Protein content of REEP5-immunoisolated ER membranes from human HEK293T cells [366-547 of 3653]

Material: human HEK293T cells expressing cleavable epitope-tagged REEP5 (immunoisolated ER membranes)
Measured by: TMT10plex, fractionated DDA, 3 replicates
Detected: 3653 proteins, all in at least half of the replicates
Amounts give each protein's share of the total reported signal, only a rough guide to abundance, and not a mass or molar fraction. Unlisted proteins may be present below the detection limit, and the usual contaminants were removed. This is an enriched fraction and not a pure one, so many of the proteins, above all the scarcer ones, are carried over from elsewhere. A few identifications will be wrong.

AMFR (E3 ubiquitin-protein ligase AMFR); 0.035%, known location: endoplasmic reticulum
PSIP1 (PC4 and SFRS1-interacting protein); 0.035%, known location: nucleus
SLC27A1 (Long-chain fatty acid transport protein 1); 0.035%, known location: cell membrane and endomembrane system
FKBP2 (Peptidyl-prolyl cis-trans isomerase FKBP2); 0.034%, known location: endoplasmic reticulum
UBXN8 (UBX domain-containing protein 8); 0.034%, known location: endoplasmic reticulum
TRAM1 (Translocating chain-associated membrane protein 1); 0.034%, known location: endoplasmic reticulum
ANO10 (Anoctamin-10); 0.034%, known location: cell membrane
PSMD2 (26S proteasome non-ATPase regulatory subunit 2); 0.034%
TMED4 (Transmembrane emp24 domain-containing protein 4); 0.034%, known location: endoplasmic reticulum
GSTO1 (Glutathione S-transferase omega-1); 0.034%, known location: cytoplasm and cytosol
NCEH1 (Neutral cholesterol ester hydrolase 1); 0.034%, known location: cell membrane and microsome
PDCD6IP (Programmed cell death 6-interacting protein); 0.034%, known location: cytoplasm and cytosol
SCFD2 (Sec1 family domain-containing protein 2); 0.033%
TMBIM6 (Bax inhibitor 1); 0.033%, known location: endoplasmic reticulum
MINPP1 (Multiple inositol polyphosphate phosphatase 1); 0.033%, known location: endoplasmic reticulum and secreted
RPL23 (Large ribosomal subunit protein uL14); 0.033%, known location: cytoplasm
TMEM38B (Trimeric intracellular cation channel type B); 0.033%, known location: endoplasmic reticulum
TLN1 (Talin-1); 0.033%, known location: cell projection and ruffle membrane
RFT1 (Man(5)GlcNAc(2)-PP-dolichol translocation protein RFT1); 0.033%, known location: endoplasmic reticulum
HMOX1 (Heme oxygenase 1); 0.033%, known location: endoplasmic reticulum
RAB30 (Ras-related protein Rab-30); 0.032%, known location: membrane and Golgi
CPSF2 (Cleavage and polyadenylation specificity factor subunit 2); 0.032%, known location: nucleus
ALG1 (Chitobiosyldiphosphodolichol beta-mannosyltransferase); 0.032%, known location: endoplasmic reticulum
ICMT (Protein-S-isoprenylcysteine O-methyltransferase); 0.032%, known location: endoplasmic reticulum
SCD (Stearoyl-CoA desaturase); 0.032%, known location: endoplasmic reticulum
NFXL1 (NF-X1-type zinc finger protein NFXL1); 0.032%, known location: membrane
SAFB2 (Scaffold attachment factor B2); 0.032%, known location: cytoplasm and nucleus
UBE2G2 (Ubiquitin-conjugating enzyme E2 G2); 0.032%, known location: endoplasmic reticulum and lipid droplet
RAB13 (Ras-related protein Rab-13); 0.032%, known location: cell membrane and cytoplasmic vesicle membrane
EMC3 (ER membrane protein complex subunit 3); 0.032%, known location: endoplasmic reticulum
ADAM10 (Disintegrin and metalloproteinase domain-containing protein 10); 0.032%, known location: cell membrane and Golgi
MRPL20 (Large ribosomal subunit protein bL20m); 0.031%, known location: mitochondrion
TTC13 (Tetratricopeptide repeat protein 13); 0.031%
CERS2 (Ceramide synthase 2); 0.031%, known location: endoplasmic reticulum
DHRS7B (Dehydrogenase/reductase SDR family member 7B); 0.031%, known location: endoplasmic reticulum
RUSF1 (RUS family member 1); 0.031%, known location: membrane
B3GLCT (Beta-1,3-glucosyltransferase); 0.031%, known location: endoplasmic reticulum
VEZT (Vezatin); 0.031%, known location: cell membrane and cell projection
SMARCA5 (SWI/SNF-related matrix-associated actin-dependent regulator of chromatin subfamily A member 5); 0.031%, known location: nucleus and chromosome
ENDOD1 (Endonuclease domain-containing 1 protein); 0.031%, known location: secreted
CKAP5 (Cytoskeleton-associated protein 5); 0.03%, known location: cytoplasm and cytoskeleton
ERG28 (Ergosterol biosynthetic protein 28 homolog); 0.03%, known location: endoplasmic reticulum
SNX14 (Sorting nexin-14); 0.03%, known location: lysosome and late endosome membrane
SLC33A1 (Acetyl-coenzyme A transporter 1); 0.03%, known location: endoplasmic reticulum
DCAKD (Dephospho-CoA kinase domain-containing protein); 0.03%
POFUT2 (GDP-fucose protein O-fucosyltransferase 2); 0.03%, known location: endoplasmic reticulum and Golgi
RAB39A (Ras-related protein Rab-39A); 0.03%, known location: cell membrane and cytoplasmic vesicle
PSMC2 (26S proteasome regulatory subunit 7); 0.03%, known location: cytoplasm
GET3 (ATPase GET3); 0.03%, known location: cytoplasm and endoplasmic reticulum
ATP2C1 (Calcium-transporting ATPase type 2C member 1); 0.03%, known location: Golgi
TMEM205 (Transmembrane protein 205); 0.029%, known location: membrane
ATP6V0A1 (V-type proton ATPase 116 kDa subunit a 1); 0.029%, known location: cytoplasmic vesicle and clathrin-coated vesicle membrane
ITPRID2 (Protein ITPRID2); 0.029%, known location: cytoplasm
STX5 (Syntaxin-5); 0.029%, known location: endoplasmic reticulum and Golgi
TRIM28 (Transcription intermediary factor 1-beta); 0.029%, known location: nucleus
TMX2 (Thioredoxin-related transmembrane protein 2); 0.029%, known location: endoplasmic reticulum and mitochondrion
H3-3A (Histone H3.3); 0.029%, known location: nucleus and chromosome
TMEM41B (Transmembrane protein 41B); 0.029%, known location: endoplasmic reticulum and endomembrane system
EPB41L3 (Band 4.1-like protein 3); 0.029%, known location: cytoplasm and cytoskeleton
RINT1 (RAD50-interacting protein 1); 0.029%, known location: cytoplasm and endoplasmic reticulum
PYGB (Glycogen phosphorylase, brain form); 0.029%
OS9 (Protein OS-9); 0.029%, known location: endoplasmic reticulum
RRP12 (RRP12-like protein); 0.029%, known location: nucleus and nucleolus
TMEM259 (Membralin); 0.029%, known location: endoplasmic reticulum
TM9SF4 (Transmembrane 9 superfamily member 4); 0.029%, known location: membrane and Golgi
DNAJC13 (DnaJ homolog subfamily C member 13); 0.029%, known location: early endosome and early endosome membrane
EXT2 (Exostosin-2); 0.028%, known location: Golgi and endoplasmic reticulum
REEP3 (Receptor expression-enhancing protein 3); 0.028%, known location: endoplasmic reticulum
TMED7 (Transmembrane emp24 domain-containing protein 7); 0.028%, known location: endoplasmic reticulum and Golgi
SRRM2 (Serine/arginine repetitive matrix protein 2); 0.028%, known location: nucleus
TMED3 (Transmembrane emp24 domain-containing protein 3); 0.028%, known location: endoplasmic reticulum and Golgi
RAB3B (Ras-related protein Rab-3B); 0.028%, known location: cell membrane and Golgi
H1-4 (Histone H1.4); 0.028%, known location: nucleus and chromosome
HACL1 (2-hydroxyacyl-CoA lyase 1); 0.028%, known location: peroxisome
SAFB (Scaffold attachment factor B1); 0.028%, known location: nucleus
RAB21 (Ras-related protein Rab-21); 0.028%, known location: endoplasmic reticulum and Golgi
H1-2 (Histone H1.2); 0.028%, known location: nucleus and chromosome
H1-3 (Histone H1.3); 0.028%, known location: nucleus and chromosome
RACK1 (Small ribosomal subunit protein RACK1); 0.028%, known location: cell membrane and cytoplasm
ACACA (Acetyl-CoA carboxylase 1); 0.028%, known location: cytoplasm and cytosol
DGKE (Diacylglycerol kinase epsilon); 0.028%, known location: membrane and cytoplasm
PEX3 (Peroxisomal biogenesis factor 3); 0.028%, known location: peroxisome
PAFAH1B1 (Platelet-activating factor acetylhydrolase IB subunit beta); 0.028%, known location: cytoplasm and cytoskeleton
DHX15 (ATP-dependent RNA helicase DHX15); 0.027%, known location: nucleus and nucleolus
STBD1 (Starch-binding domain-containing protein 1); 0.027%, known location: preautophagosomal structure membrane and endoplasmic reticulum
NEMP1 (Nuclear envelope integral membrane protein 1); 0.027%, known location: nucleus
USP19 (Ubiquitin carboxyl-terminal hydrolase 19); 0.027%, known location: endoplasmic reticulum
MAT2A (S-adenosylmethionine synthase isoform type-2); 0.027%
GGCX (Vitamin K-dependent gamma-carboxylase); 0.027%, known location: endoplasmic reticulum
NUCB2 (Nucleobindin-2); 0.027%, known location: Golgi and membrane
NUCB1 (Nucleobindin-1); 0.027%, known location: Golgi and cytoplasm
UBQLN1 (Ubiquilin-1); 0.027%, known location: cytoplasm and nucleus
ATRN (Attractin); 0.027%, known location: cell membrane and secreted
REXO4 (RNA exonuclease 4); 0.027%, known location: nucleus and nucleolus
VDAC2 (Non-selective voltage-gated ion channel VDAC2); 0.026%, known location: mitochondrion and membrane
QPCTL (Glutaminyl-peptide cyclotransferase-like protein); 0.026%, known location: Golgi
DNAJB4 (DnaJ homolog subfamily B member 4); 0.026%, known location: cytoplasm and cell membrane
SELENOS (Selenoprotein S); 0.026%, known location: endoplasmic reticulum and cytoplasm
HRAS (GTPase HRas); 0.026%, known location: cell membrane and Golgi
UBE4A (Ubiquitin conjugation factor E4 A); 0.026%, known location: cytoplasm
GLO1 (Lactoylglutathione lyase); 0.026%
GDPD1 (Lysophospholipase D GDPD1); 0.026%, known location: cytoplasm and membrane
SC5D (Lathosterol oxidase); 0.026%, known location: endoplasmic reticulum
STRIP1 (Striatin-interacting protein 1); 0.026%, known location: cytoplasm
ATP1B3 (Sodium/potassium-transporting ATPase subunit beta-3); 0.026%, known location: apical cell membrane and basolateral cell membrane
RALA (Ras-related protein Ral-A); 0.026%, known location: cell membrane and cleavage furrow
VRK2 (Serine/threonine-protein kinase VRK2); 0.026%, known location: cytoplasm and endoplasmic reticulum
CEPT1 (Choline/ethanolaminephosphotransferase 1); 0.026%, known location: endoplasmic reticulum and nucleus
RAB3C (Ras-related protein Rab-3C); 0.025%, known location: cell membrane
RAB4B (Ras-related protein Rab-4B); 0.025%, known location: cell membrane and early endosome membrane
PNPLA6 (Patatin-like phospholipase domain-containing protein 6); 0.025%, known location: endoplasmic reticulum
NUP155 (Nuclear pore complex protein Nup155); 0.025%, known location: nucleus and nuclear pore complex
VMA12 (Vacuolar ATPase assembly protein VMA12); 0.025%, known location: cytoplasmic vesicle and copi-coated vesicle membrane
FANCI (Fanconi anemia group I protein); 0.025%, known location: nucleus and cytoplasm
NID1 (Nidogen-1); 0.025%, known location: secreted and extracellular space
DNAJC16 (DnaJ homolog subfamily C member 16); 0.025%, known location: endoplasmic reticulum
RAB33B (Ras-related protein Rab-33B); 0.025%, known location: Golgi and preautophagosomal structure membrane
PIGU (GPI-anchor transamidase component PIGU); 0.025%, known location: endoplasmic reticulum
NOP56 (Nucleolar protein 56); 0.025%, known location: nucleus and nucleolus
MCM5 (DNA replication licensing factor MCM5); 0.025%, known location: nucleus and chromosome
IDH1 (Isocitrate dehydrogenase [NADP] cytoplasmic); 0.024%, known location: cytoplasm and cytosol
TXNDC12 (Thioredoxin domain-containing protein 12); 0.024%, known location: endoplasmic reticulum
PIGA (Phosphatidylinositol N-acetylglucosaminyltransferase subunit A); 0.024%, known location: endoplasmic reticulum
NRAS (GTPase NRas); 0.024%, known location: cell membrane and Golgi
SND1 (Staphylococcal nuclease domain-containing protein 1); 0.024%, known location: cytoplasm and nucleus
RAB3A (Ras-related protein Rab-3A); 0.024%, known location: cytoplasm and cytosol
NCSTN (Nicastrin); 0.024%, known location: membrane and cytoplasmic vesicle membrane
KRAS (GTPase KRas); 0.024%, known location: cell membrane and endomembrane system
VARS1 (Valine--tRNA ligase); 0.024%
KRT18 (Keratin, type I cytoskeletal 18); 0.024%, known location: nucleus and cytoplasm
SSB (Lupus La protein); 0.024%, known location: nucleus
KDSR (3-ketodihydrosphingosine reductase); 0.024%, known location: endoplasmic reticulum
PSMC5 (26S proteasome regulatory subunit 8); 0.024%, known location: cytoplasm and nucleus
RGPD5 (RANBP2-like and GRIP domain-containing protein 5/6); 0.024%, known location: cytoplasm
CAMLG (Guided entry of tail-anchored proteins factor CAMLG); 0.024%, known location: endoplasmic reticulum
SYNE2 (Nesprin-2); 0.024%, known location: nucleus and sarcoplasmic reticulum membrane
ZFYVE27 (Protrudin); 0.024%, known location: recycling endosome membrane and endoplasmic reticulum
EIF4G2 (Eukaryotic translation initiation factor 4 gamma 2); 0.023%
SMARCC1 (SWI/SNF complex subunit SMARCC1); 0.023%, known location: nucleus and cytoplasm
SFN (14-3-3 protein sigma); 0.023%, known location: cytoplasm and nucleus
DOCK6 (Dedicator of cytokinesis protein 6); 0.023%, known location: cytoplasm and perinuclear region
UBQLN2 (Ubiquilin-2); 0.023%, known location: cytoplasm and nucleus
PSMD3 (26S proteasome non-ATPase regulatory subunit 3); 0.023%
RGPD8 (RANBP2-like and GRIP domain-containing protein 8); 0.023%
PRPF40A (Pre-mRNA-processing factor 40 homolog A); 0.023%, known location: nucleus
PSMD11 (26S proteasome non-ATPase regulatory subunit 11); 0.023%, known location: nucleus and cytoplasm
KIF11 (Kinesin-like protein KIF11); 0.023%, known location: cytoplasm and cytoskeleton
EMC4 (ER membrane protein complex subunit 4); 0.022%, known location: endoplasmic reticulum
JPH1 (Junctophilin-1); 0.022%, known location: cell membrane and endoplasmic reticulum
ALG13 (UDP-N-acetylglucosamine transferase subunit ALG13); 0.022%, known location: endoplasmic reticulum
MCM6 (DNA replication licensing factor MCM6); 0.022%, known location: nucleus and chromosome
FOXRED2 (FAD-dependent oxidoreductase domain-containing protein 2); 0.022%, known location: endoplasmic reticulum
HMGCR (3-hydroxy-3-methylglutaryl-coenzyme A reductase); 0.022%, known location: endoplasmic reticulum and peroxisome
CLSTN1 (Calsyntenin-1); 0.022%, known location: postsynaptic cell membrane and endoplasmic reticulum
SCAMP3 (Secretory carrier-associated membrane protein 3); 0.022%, known location: membrane
HTATIP2 (Protein HTATIP2); 0.022%, known location: cytoplasm
KIDINS220 (Kinase D-interacting substrate of 220 kDa); 0.022%, known location: membrane and late endosome
CCPG1 (Cell cycle progression protein 1); 0.022%, known location: cytoplasmic granule membrane
ALG14 (UDP-N-acetylglucosamine transferase subunit ALG14); 0.022%, known location: endoplasmic reticulum
CPD (Carboxypeptidase D); 0.022%, known location: cell membrane
SDF4 (45 kDa calcium-binding protein); 0.022%, known location: Golgi and cytoplasm
PSMC4 (26S proteasome regulatory subunit 6B); 0.022%, known location: cytoplasm and nucleus
ACAA1 (3-ketoacyl-CoA thiolase, peroxisomal); 0.021%, known location: peroxisome
PCM1 (Pericentriolar material 1 protein); 0.021%, known location: cytoplasm and cytoskeleton
RER1 (Protein RER1); 0.021%, known location: Golgi
NPC1 (NPC intracellular cholesterol transporter 1); 0.021%, known location: late endosome membrane and lysosome
EDEM3 (ER degradation-enhancing alpha-mannosidase-like protein 3); 0.021%, known location: endoplasmic reticulum
HLA-B (HLA class I histocompatibility antigen, B alpha chain); 0.021%, known location: cell membrane and endoplasmic reticulum
TMEM97 (Sigma intracellular receptor 2); 0.021%, known location: rough endoplasmic reticulum membrane and nucleus
PSMD14 (26S proteasome non-ATPase regulatory subunit 14); 0.021%
RBM39 (RNA-binding protein 39); 0.021%, known location: nucleus
H2BC12 (Histone H2B type 1-K); 0.021%, known location: nucleus and chromosome
NAPA (Alpha-soluble NSF attachment protein); 0.021%, known location: cell membrane
SNRK (SNF-related serine/threonine-protein kinase); 0.021%, known location: nucleus
UXS1 (UDP-glucuronic acid decarboxylase 1); 0.021%, known location: Golgi
RMDN3 (Regulator of microtubule dynamics protein 3); 0.021%, known location: mitochondrion and cytoplasm
RTEL1 (Regulator of telomere elongation helicase 1); 0.021%, known location: nucleus
USP9X (Ubiquitin carboxyl-terminal hydrolase 9X); 0.021%, known location: cytoplasm and cytosol
LMNA (Prelamin-A/C); 0.021%, known location: nucleus and nucleoplasm
EMC8 (ER membrane protein complex subunit 8); 0.021%, known location: endoplasmic reticulum
SUN2 (SUN domain-containing protein 2); 0.021%, known location: nucleus and endosome membrane
ABCE1 (ATP-binding cassette sub-family E member 1); 0.021%, known location: cytoplasm and mitochondrion